Metabolites released into minimal medium by wild-type Salmonella enterica Typhimurium LT2

Wild-type Salmonella enterica serovar Typhimurium LT2 was grown for 16 h in minimal medium. The cell-free culture supernatant was then lyophilized, redissolved in buffer and profiled by proton NMR. What remains reflects both medium components the bacteria left unused and products they excreted.

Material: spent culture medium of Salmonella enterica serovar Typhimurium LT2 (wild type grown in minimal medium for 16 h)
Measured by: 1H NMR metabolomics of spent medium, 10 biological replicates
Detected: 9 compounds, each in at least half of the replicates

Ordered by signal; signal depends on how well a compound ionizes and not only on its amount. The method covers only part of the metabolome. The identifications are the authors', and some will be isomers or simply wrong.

Acetic acid; Formic acid; Valine; Putrescine; 2-Aminobutyric acid; 2-Isopropylmalic acid; Uracil; Lactic acid; Acetylphosphate.

Acetate and formate dominate, as expected for overflow and mixed-acid fermentation products of enteric bacteria.